**Rattus norvegicus Bcas1 – Breast carcinoma-amplified sequence 1 homolog**

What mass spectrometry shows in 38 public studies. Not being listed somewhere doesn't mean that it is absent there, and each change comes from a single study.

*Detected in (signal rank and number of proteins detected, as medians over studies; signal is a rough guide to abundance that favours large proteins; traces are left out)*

trigeminal ganglion [no. 100 of 4800 (1 study)]
oligodendrocyte precursor cells [no. 110 of 3400 (1 study)]
cerebellar white matter [no. 130 of 4900 (1 study)]
spinal cord [no. 200 of 5500 (4 studies, 100 to 670)]
lateral septum [no. 430 of 3800 (1 study)]
nucleus accumbens [no. 560 of 5900 (2 studies, 420 to 700)]
cerebellum molecular layer [no. 530 of 5100 (1 study)]
cerebral cortex [no. 470 of 3900 (1 study)]
spinal dorsal horn [no. 310 of 1700 (1 study)]
brain [no. 470 of 3000 (8 studies, middle half 340 to 950)]
hippocampus [no. 590 of 4200 (10 studies, middle half 520 to 1400)]
neocortex [no. 780 of 3300 (1 study)]
medial prefrontal cortex [no. 980 of 4500 (1 study)]
medial amygdala [no. 1200 of 4500 (1 study)]
frontal cortex [no. 1500 of 5800 (2 studies, 1200 to 1800)]
cochlea [no. 920 of 2000 (1 study)]
visual cortex [no. 930 of 1900 (1 study)]
submandibular gland [no. 1800 of 4700 (1 study)]

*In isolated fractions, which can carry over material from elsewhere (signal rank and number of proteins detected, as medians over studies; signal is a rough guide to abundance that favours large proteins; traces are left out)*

hippocampus, synaptoneurosomes [no. 440 of 3800 (1 study)]
brain, synaptic vesicles [no. 440 of 2300 (2 studies, 250 to 640)]
frontal cortex, synaptosomes [no. 1200 of 6700 (1 study)]

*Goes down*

NHE6 knockout vs wild type, in hippocampus of 8.5-month-old male rats: 1.5x (n=7)

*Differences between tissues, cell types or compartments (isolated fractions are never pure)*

synaptic vesicle fraction vs synaptosome fraction, in Rattus norvegicus brain: 5.1x higher (n=3)
brain vs liver, in Rattus norvegicus: quantified only in brain (n=3)